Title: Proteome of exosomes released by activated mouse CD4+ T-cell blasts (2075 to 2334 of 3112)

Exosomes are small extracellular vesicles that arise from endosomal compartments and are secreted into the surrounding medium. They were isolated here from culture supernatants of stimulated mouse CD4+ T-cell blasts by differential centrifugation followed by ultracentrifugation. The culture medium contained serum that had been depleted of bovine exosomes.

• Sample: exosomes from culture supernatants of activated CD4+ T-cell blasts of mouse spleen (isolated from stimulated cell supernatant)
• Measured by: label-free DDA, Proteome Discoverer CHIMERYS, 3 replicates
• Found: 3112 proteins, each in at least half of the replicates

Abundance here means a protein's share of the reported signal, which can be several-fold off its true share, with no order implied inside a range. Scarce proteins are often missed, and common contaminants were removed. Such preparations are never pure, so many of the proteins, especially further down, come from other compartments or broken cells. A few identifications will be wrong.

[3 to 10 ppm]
• Abl1
• Adam8
• Adcy3
• Akap8
• Akt2
• Alg5
• Ap1s1
• Arhgap25
• Arhgef6
• Atad3a
• Atp13a1
• Atp6v1c1
• Atp6v1d
• Atpaf2
• Babam2
• Bag5
• Birc6
• Bnip1
• Brd2
• Brk1
• Cand2
• Carmil2
• Cat
• Cbfb
• Ccdc47
• Ccdc69
• Ccr2
• Cdv3
• Celf1
• Celf2
• Cfl2
• Chp1
• Clcn5
• Clip1
• Cnnm3
• Cnpy3
• Cnpy4
• Col1a1
• Cpsf1
• Crabp2
• Crkl
• Crocc
• Csnk2a2
• D3Ertd751e
• Daam1
• Ddhd2
• Ddx24
• Ddx41
• Ddx42
• Ddx50
• Ddx6
• Dglucy
• Dhx58
• Dis3
• Dnpep
• Dpf2
• Dpm1
• Dsp
• E2f4
• Ebna1bp2
• Eefsec
• Eif1a
• Eif3g
• Eloc
• Elp2
• Eps15
• Eps8
• Evi2b
• F2rl3
• F3
• Fam177a1
• Fam3a
• Fam98b
• Fbxo6
• Fhl3
• FRRS1
• Fus
• Fut8
• Fxr1
• Gabarapl2
• Galns
• Gapvd1
• Grap
• Grpel1
• Gsr
• Hadh
• Hectd1
• Hspbp1
• Hspe1
• Hsph1
• Htra4
• Il17ra
• Il27ra
• Il3ra
• Il7r
• Ints11
• Ipo4
• Itga3
• Kbtbd11
• Kctd10
• Kctd3
• Kdm1a
• Kif20b
• Klra1
• Krr1
• Lactb
• Lgals9
• Lime1
• Lrrc47
• Lss
• Luc7l3
• Ly6e
• Map1lc3b
• Map3k7
• Map4k1
• Mapk3
• Mcl1
• Me2
• Med15
• Mob2
• Mob3a
• Mocs3
• Mtdh
• Mup18
• Mvb12b
• Myo18a
• Ncf1
• Neil3
• Nob1
• Npepl1
• Nploc4
• Nras
• Ntan1
• Nudt5
• Nup214
• Oga
• Ormdl2
• P06320 (T-cell receptor beta chain V region CTL-F3)
• Pacs1
• Pak1ip1
• Papola
• Pbdc1
• Pc
• Pcca
• Pcmt1
• Pdpk1
• Pdxdc1
• Peli1
• Pfkl
• Pik3cd
• Pik3r6
• Pip5k1a
• Plcg1
• Plek
• Plpbp
• Plxnd1
• Pnisr
• Polr2h
• Pom121
• Ppp3cb
• Prag1
• Prdx3
• Prdx5
• Prim1
• Prkar2a
• Prkch
• Prkrip1
• Prpf3
• Psmb9
• Psmg4
• Ptger4
• Ptpn2
• Rab3d
• Rbbp4
• Rbm17
• Reep5
• Rfc5
• Rgs12
• Rhob
• Ripk1
• Ripk3
• Ripor1
• Ripor2
• Rpf2
• Rprd1b
• Rragc
• Rrp12
• Scfd2
• Sec13
• Sin3a
• Slc23a2
• Slc26a2
• Slc35b2
• Slc35b3
• Slc52a3
• Slc9a1
• Slc9a6
• Smad3
• Smarcb1
• Smarcc1
• Smarcc2
• Smc6
• Snrpg
• Snw1
• Snx18
• Sp100
• Srp9
• Srsf10
• Stambpl1
• Stk4
• Stom
• Stx2
• Sumo1
• Sun2
• Tada1
• Tango2
• Tbc1d8b
• Tbl1xr1
• Tcerg1
• Tfam
• Thada
• Thap11
• Thg1l
• Thoc2
• Thop1
• Thumpd3
• Tial1
• Tmco1
• Tmed2
• Tmed4
• Tmem134
• Tmem9b
• Tmx1
• Tnfaip8l1
• Tnfsf8
• Trabd
• Tradd
• Trappc5
• Trim21
• Trip12
• Trnt1
• Tufm
• Tyms
• Ube2c
• Ube2z
• Ufc1
• Usp47
• Usp48
• Wars1
• Wdhd1
• Wdr12
• Wdr20
• Xpnpep1
• Xrcc1
• Xrcc6
• Xrn2
• Yipf1
• Ythdc2
• Zfr
• Zranb2